== Snf8 Vacuolar-sorting protein SNF8 in Rattus norvegicus [Q5RK19] ==

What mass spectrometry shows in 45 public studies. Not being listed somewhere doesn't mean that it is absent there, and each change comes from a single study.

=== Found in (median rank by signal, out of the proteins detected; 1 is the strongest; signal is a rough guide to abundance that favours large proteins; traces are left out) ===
spinal cord — no. 1700 of 5500 (4 studies, 1400 to 2300)
lung — no. 1900 of 6400 (2 studies, 1800 to 2000)
NR8383 cells — no. 2000 of 6000 (1 study)
kidney tubules — no. 2100 of 5900 (1 study)
skeletal muscle — no. 1200 of 1700 (1 study)
cultured neuronal cells — no. 2300 of 6300 (1 study)
heart left ventricle — no. 1700 of 3300 (4 studies, 1600 to 1900)
liver — no. 2200 of 5600 (2 studies, 1800 to 2600)
INS-1E cells — no. 3000 of 10000 (1 study)
R28 cells — no. 2000 of 4200 (1 study)
kidney — no. 2700 of 7600 (2 studies, 1800 to 3600)
INS-1 832/13 cells — no. 1700 of 3200 (1 study)
cerebral cortex — no. 1900 of 3900 (1 study)
RCS cells — no. 1900 of 3400 (1 study)
heart — no. 2200 of 4400 (7 studies, 1400 to 2500)
glomerulus — no. 2600 of 6200 (1 study)
left ventricle — no. 2400 of 5400 (1 study)
heart primordium — no. 2900 of 7200 (1 study)
right ventricle — no. 2500 of 5300 (1 study)
cerebellar white matter — no. 2500 of 4900 (1 study)
PC12 cells — no. 1900 of 2900 (2 studies, 1100 to 2700)
left atrium — no. 2800 of 5600 (1 study)
right atrium — no. 2800 of 5700 (1 study)
trigeminal ganglion — no. 2600 of 4800 (1 study)
spermatids — no. 2400 of 4200 (1 study)
spermatocytes — no. 2500 of 4300 (1 study)
primitive heart tube — no. 3300 of 7100 (1 study)
cardiomyocytes — no. 2700 of 4700 (2 studies, 1900 to 3500)
hippocampus — no. 3300 of 6800 (4 studies, 2600 to 3800)
lateral septum — no. 2500 of 3800 (1 study)
neurointermediate lobe of pituitary — no. 3800 of 7400 (2 studies, 3400 to 4100)
cerebellum molecular layer — no. 3300 of 5100 (1 study)
bone marrow mesenchymal stromal cells — no. 4200 of 7300 (1 study)

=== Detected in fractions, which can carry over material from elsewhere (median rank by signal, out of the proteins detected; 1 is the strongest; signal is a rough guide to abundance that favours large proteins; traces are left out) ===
INS-1E cells, cytoplasm — no. 1300 of 6800 (1 study)

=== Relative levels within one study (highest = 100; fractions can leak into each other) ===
skeletal muscle 100, heart 43, lung 21, liver 18, down to testis 14
fractions of INS-1E cells: cytoplasm 100, whole 28, nucleus 2, membranes 2

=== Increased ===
thapsigargin 200 nM (24 h) vs untreated — rat INS-1E insulinoma cells — 2.1× (n=2)
3 days of differentiation vs undifferentiated myoblasts — membrane-enriched fraction of rat L6 myoblast cell line differentiated into myotubes — 1.3× (n=3)
7-day myotubes vs undifferentiated myoblasts — membrane-enriched fraction of rat L6 myoblast cell line differentiated into myotubes — 1.8× (n=3)

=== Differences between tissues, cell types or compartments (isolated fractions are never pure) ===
cytoplasm vs total lysate — Rattus norvegicus INS-1E cells — 2.7× higher (n=3)
membrane fraction vs total lysate — Rattus norvegicus INS-1E cells — 18× lower (n=3)
nucleus vs total lysate — Rattus norvegicus INS-1E cells — 11× lower (n=3)
skeletal muscle vs heart — Rattus norvegicus — 2.7× higher (n=8, technical repeats)